## AAA+ ATPase domain-containing protein (SCO5270), Streptomyces coelicolor

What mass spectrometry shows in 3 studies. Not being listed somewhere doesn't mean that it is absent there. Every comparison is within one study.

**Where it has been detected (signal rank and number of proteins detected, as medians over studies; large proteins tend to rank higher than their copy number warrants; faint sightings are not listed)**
- cultured cells  rank 400 of 2100 (3 studies, 250 to 1400)

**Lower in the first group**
- Streptomyces coelicolor colonies grown on SFM agar; strain 2H1A vs wild type: 6.1× (n=3)
- Streptomyces coelicolor colonies grown on SFM agar; strain 2H1I vs wild type: 19× (n=3)
- Streptomyces coelicolor colonies grown on SFM agar; strain 8H1B vs wild type: 4.7× (n=3)
- Streptomyces coelicolor colonies grown on SFM agar; strain 9H1A vs wild type: 16× (n=3)
- Streptomyces coelicolor colonies grown on SFM agar; strain 9H1B vs wild type: 4.6× (n=3)